== Proteins of FOXJ1-negative (secretory) epithelium microdissected from human fallopian tubes (1 to 463 of 6954) ==

The fallopian tube lining has two main cell types: ciliated cells, marked by the transcription factor FOXJ1, and secretory cells, which lack it and are thought to give rise to high-grade serous carcinoma. FOXJ1-negative epithelial regions were cut by laser microdissection from tube sections of women with precursor lesions and/or high-grade serous carcinoma, then analysed by data-independent mass spectrometry.

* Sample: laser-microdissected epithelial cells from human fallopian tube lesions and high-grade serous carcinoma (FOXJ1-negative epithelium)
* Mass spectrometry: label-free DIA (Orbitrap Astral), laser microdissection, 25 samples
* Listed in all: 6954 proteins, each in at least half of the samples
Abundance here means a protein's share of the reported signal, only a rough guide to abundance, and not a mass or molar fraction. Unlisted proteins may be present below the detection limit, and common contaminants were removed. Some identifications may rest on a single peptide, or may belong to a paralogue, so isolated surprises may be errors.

H4C1: 4.2%; ACTB/ACTG1: 2.7%; H2AC20/H2AC18: 2.2%; KRT18: 1.9%; H1-4: 1.1%; KRT19: 1%; VIM: 0.9%; TUBB4B: 0.82%; HSPB1: 0.8%; HSPA8: 0.73%; HSP90AA1: 0.68%; KRT8: 0.65%; HSPA1A/HSPA1B: 0.62%; HNRNPA2B1: 0.6%; ENO1: 0.6%; TUBA1A: 0.57%; LMNA: 0.53%; PKM: 0.51%; TUBB: 0.5%; KRT7: 0.41%; HSP90AB1: 0.41%.
PPIA: 0.35%; PRDX6: 0.34%; EZR: 0.33%; PRDX1: 0.32%; PFN1: 0.31%; HSP90B1: 0.31%; HNRNPK: 0.31%; ANXA5: 0.3%; HNRNPA1: 0.29%; ATP5F1B: 0.29%; CAPS: 0.29%; ANXA2: 0.27%; TUBA4A: 0.27%; H2BC11/H2BC17/H2BC3/…: 0.27%; H1-0: 0.26%; ATP5F1A: 0.26%; GAPDH: 0.25%; DDX39B: 0.24%; SRSF3: 0.24%; RPS6: 0.24%; RPL6: 0.24%.
PGK1: 0.24%; HNRNPD: 0.24%; YWHAE: 0.23%; HSPA6: 0.23%; NCL: 0.22%; GSTP1: 0.21%; CKB: 0.21%; PRDX5: 0.2%; UBB/UBC/RPS27A/…: 0.2%; TPI1: 0.2%; HNRNPC: 0.2%; RPL4: 0.2%; MDH2: 0.2%; RPL13: 0.19%; TAF15: 0.19%; HSPA5: 0.18%; RPL18: 0.17%; HNRNPU: 0.17%; HSPE1: 0.17%; H2AC21: 0.17%; RPS8: 0.17%.
RPL23A: 0.17%; RBMX: 0.17%; XRCC6: 0.17%; YWHAZ: 0.17%; HNRNPM: 0.16%; ALDOA: 0.16%; BANF1: 0.16%; ANXA1: 0.16%; HBA1: 0.16%; SLC25A3: 0.15%; RPL12: 0.15%; HNRNPA3: 0.15%; HP1BP3: 0.14%; TRIM28: 0.14%; PHB1: 0.14%; XRCC5: 0.14%; RAN: 0.14%; DDX17: 0.14%; COL18A1: 0.14%; RPS9: 0.14%; MIF: 0.14%.
AHCY: 0.14%; CRYZ: 0.14%; HSPD1: 0.14%; FBL: 0.14%; MYL6: 0.14%; CNDP2: 0.14%; PRDX3: 0.14%; HSPA9: 0.14%; IDH1: 0.13%; RACK1: 0.13%; PCBP1: 0.13%; RNH1: 0.13%; PPA1: 0.13%; SUB1: 0.13%; PHGDH: 0.13%; CANX: 0.13%; ARL6IP5: 0.13%; TKT: 0.13%; RPN1: 0.12%; DLST: 0.12%; PPIB: 0.12%.
GNAI2: 0.12%; PHB2: 0.12%; RPL7A: 0.12%; EEF1A1: 0.12%; SRSF7: 0.12%; H3-7: 0.12%; MACROH2A2: 0.12%; EEF2: 0.12%; TPPP3: 0.12%; APEX1: 0.12%; SET: 0.12%; PDIA3: 0.12%; RPS25: 0.12%; RPL27A: 0.11%; SELENBP1: 0.11%; TXN: 0.11%; DHX9: 0.11%; TALDO1: 0.11%; H2BC13: 0.11%; MACROH2A1: 0.11%; RPL22: 0.11%.
H1-5: 0.11%; LMNB1: 0.11%; CAPNS1: 0.11%; RAB15: 0.11%; PCBP2: 0.11%; ACO2: 0.11%; PLEC: 0.11%; TMPO: 0.11%; SNRPD2: 0.11%; SNU13: 0.11%; ASRGL1: 0.1%; RPLP2: 0.1%; TGM2: 0.1%; SNRPD3: 0.1%; RBP1: 0.1%; EIF4A1: 0.1%; LDHA: 0.1%; AHNAK: 0.1%; NONO: 0.1%; KATNAL2: 0.1%; GLO1: 0.1%.
HADH: 0.1%; HNRNPR: 0.099%; RUVBL1: 0.098%; S100A10: 0.098%; NME1: 0.098%; TUFM: 0.098%; GANAB: 0.097%; RPSA: 0.096%; RPL26: 0.096%; MGST2: 0.096%; PTBP1: 0.096%; LMNB2: 0.096%; AK2: 0.095%; PSME1: 0.095%; RPL9: 0.094%; RPS3: 0.094%; TAGLN2: 0.094%; RPL14: 0.093%; PEBP1: 0.093%; MVP: 0.093%; ARPC4: 0.092%.
RPS28: 0.092%; CLTC: 0.092%; GSTK1: 0.092%; HNRNPDL: 0.092%; PDIA6: 0.091%; PGRMC1: 0.091%; HNRNPL: 0.09%; DSP: 0.09%; ATP1A1: 0.09%; ALDH2: 0.089%; ACTN4: 0.089%; JUP: 0.089%; KCTD12: 0.089%; ARF4: 0.088%; RUVBL2: 0.088%; RPLP0: 0.087%; UBA1: 0.086%; FLNB: 0.085%; NPM1: 0.084%; ATP5PO: 0.084%; ASS1: 0.084%.
ILF2: 0.084%; RPS16: 0.083%; DDX23: 0.083%; WDR1: 0.083%; MDH1: 0.082%; AK1: 0.082%; TMEM109: 0.081%; CAPZA1: 0.081%; MYL12B/MYL12A: 0.081%; CCT3: 0.08%; SERPINB6: 0.08%; ELAVL1: 0.08%; CS: 0.08%; RPS20: 0.08%; CTSD: 0.079%; ALDH1A1: 0.079%; LGALS3BP: 0.079%; SFPQ: 0.079%; MYH9: 0.079%; PSPC1: 0.078%; HDGF: 0.077%.
ATP1B1: 0.077%; COX5B: 0.077%; SYPL1: 0.076%; STIP1: 0.076%; KHSRP: 0.075%; DDAH1: 0.075%; RPS18: 0.075%; CRIP2: 0.075%; GLUD1: 0.075%; EIF4H: 0.075%; IQGAP1: 0.074%; CFL1: 0.074%; CTNND1: 0.073%; PGLS: 0.073%; RPL15: 0.073%; AKR1A1: 0.073%; GSR: 0.073%; HNRNPUL2: 0.072%; CAPN1: 0.071%; SCARB2: 0.07%; VCP: 0.07%.
ST13: 0.07%; COX6C: 0.07%; RPL10A: 0.069%; TST: 0.069%; SOD2: 0.069%; GPI: 0.068%; SAMHD1: 0.068%; ANP32A: 0.068%; RTCB: 0.068%; GOT2: 0.068%; RAB7A: 0.068%; PKP2: 0.067%; PPP2CB/PPP2CA: 0.067%; TMED9: 0.067%; AIFM1: 0.067%; FUBP1: 0.066%; GPD2: 0.066%; PSMB1: 0.066%; ATP5F1C: 0.066%; RPL13A: 0.066%; API5: 0.066%.
CCT2: 0.065%; SSR4: 0.065%; CCT7: 0.065%; DDOST: 0.065%; PDCD4: 0.064%; GNB1/GNB2: 0.064%; RPS7: 0.063%; RSAD2: 0.063%, detected in 24 of 25; ILF3: 0.063%; RPL24: 0.063%; CCT6B: 0.062%, detected in 22 of 25; ACTR2: 0.062%; CTNNA1: 0.062%; NOP58: 0.062%; U2AF2: 0.062%; PARP1: 0.062%; APRT: 0.062%; SRSF1: 0.061%; SNRPB: 0.061%; RPS15A: 0.061%; SSB: 0.061%.
PABPC1: 0.061%; HADHB: 0.061%; FLNA: 0.06%; RPS19: 0.06%; P4HB: 0.06%; RALY: 0.06%; ABHD14B: 0.06%; KHDRBS1: 0.06%; CSRP1: 0.06%; LDHB: 0.06%; PARK7: 0.059%; RPS13: 0.059%; ANXA6: 0.058%; LCP1: 0.058%; AGR2: 0.058%; SSRP1: 0.058%; LMAN2: 0.058%; PA2G4: 0.057%; FKBP2: 0.057%; SUCLG1: 0.057%; ACADM: 0.057%.
AGR3: 0.056%; COPA: 0.056%; EEF1G: 0.056%; ECHS1: 0.056%; OTUB1: 0.056%; MYH14: 0.055%; CALR: 0.055%; RPL34: 0.055%; RPL11: 0.055%; CCAR2: 0.055%; CHCHD2P9/CHCHD2: 0.055%; LMAN1: 0.055%; UBE2I: 0.054%; RPS2: 0.054%; ACTR3: 0.054%; HDAC1: 0.054%; COL1A1: 0.054%; EEF1D: 0.054%; GSTO1: 0.053%; GET3: 0.053%; PRKDC: 0.053%.
HMGB1: 0.053%; CAPN2: 0.053%; RPL35: 0.053%; ARHGDIA: 0.053%; GDI2: 0.052%; H2AZ1/H2AZ2: 0.052%; RPS4X: 0.052%; YWHAB: 0.052%; LASP1: 0.052%; VDAC1: 0.051%; PSMA1: 0.051%; RPL7: 0.051%; SND1: 0.051%; CLIC1: 0.051%; RTN4: 0.051%; ASAH1: 0.051%; RPS10: 0.05%; CAND1: 0.05%; TPM3: 0.05%; SUMO3/SUMO2/SUMO4: 0.05%; RPS12: 0.05%.
EPHX1: 0.05%; SRI: 0.05%; ANXA3: 0.05%; AK3: 0.05%; U2AF1: 0.05%; VCL: 0.049%; SNRPE: 0.049%; MT-CO2: 0.049%; LRRC47: 0.049%; RBM14: 0.049%; CCS: 0.049%; ERP29: 0.049%; ETFB: 0.049%; SLC25A5: 0.049%; EWSR1: 0.048%; ARPC3: 0.048%; RPS14: 0.048%; HLA-A: 0.048%; HNRNPAB: 0.048%; PDAP1: 0.048%; RPL21: 0.048%.
PDCD6IP: 0.048%; NOP56: 0.047%; PDIA4: 0.047%; PAFAH1B2: 0.047%; NME2: 0.047%; CSTB: 0.047%; IGHG1: 0.047%; SPTAN1: 0.046%; SF3B2: 0.046%; ALDH6A1: 0.046%; SRP9: 0.046%; ATP2A2: 0.045%; ANXA11: 0.045%; PFN2: 0.045%; CCT8: 0.045%; SNRNP70: 0.045%; RPL38: 0.045%; VDAC2: 0.045%; TF: 0.045%; PSMC1: 0.044%; RNPEP: 0.044%.
ANXA4: 0.044%; HSD17B10: 0.044%; PRKCSH: 0.044%; S100A13: 0.044%; LSM3: 0.043%; LRPPRC: 0.043%; VPS26A: 0.043%; PDLIM1: 0.043%; NDUFA4: 0.043%; BCAM: 0.043%; SRP14: 0.043%; UBE2V2: 0.043%; ALDH5A1: 0.043%; SRRM2: 0.042%; MSN: 0.042%; SPTBN1: 0.042%; EIF4A3: 0.042%; TPM4: 0.042%; GCLC: 0.042%; PSMA7: 0.042%; DHX15: 0.042%.
PDCD6: 0.042%; HNRNPH3: 0.042%; SAFB: 0.042%; CYCS: 0.042%; RPL32: 0.042%; CAPG: 0.042%; ALYREF: 0.042%; SYNCRIP: 0.041%; CDH1: 0.041%; CAPZB: 0.041%; USP14: 0.041%; PABPN1: 0.041%; PAFAH1B3: 0.041%; GMPS: 0.041%; SLC25A24: 0.041%; RPRD1B: 0.041%; AKR7A2: 0.041%; EPB41L2: 0.04%; MCCC2: 0.04%; MAP4: 0.04%; ACP1: 0.04%.
DECR1: 0.04%; PSMB2: 0.04%; SF3B3: 0.04%; FBN1: 0.04%; NDUFV2: 0.04%; PGRMC2: 0.04%; SNRNP200: 0.04%; IARS1: 0.04%; H1-10: 0.039%; COX7A2: 0.039%; SARNP: 0.039%; DYNC1H1: 0.039%; DNPEP: 0.039%; ISOC1: 0.039%; PPP2R1A: 0.039%; SSR1: 0.039%; ALDH7A1: 0.039%; DSTN: 0.039%; NDUFA13: 0.039%; GLOD4: 0.039%; DKC1: 0.039%.
SERPINB1: 0.038%; FAM98B: 0.038%; EEF1B2: 0.038%; ADH5: 0.038%; CCT5: 0.038%; S100A11: 0.038%; FKBP3: 0.038%; SEC23B: 0.038%; SRSF9: 0.038%; PPL: 0.038%; CAP1: 0.038%; HCFC1: 0.038%; DSG2: 0.037%; MYH10: 0.037%; TUBA4B: 0.037%, detected in 19 of 25; CUTA: 0.037%; TCP1: 0.037%; RCC2: 0.037%; FKBP1A: 0.037%; GAR1: 0.037%; ANP32B: 0.037%.
CCT6A: 0.037%.

Histones, actin and the simple-epithelial keratins KRT8, KRT18, KRT19 and KRT7 dominate the list, as expected for a glandular epithelium.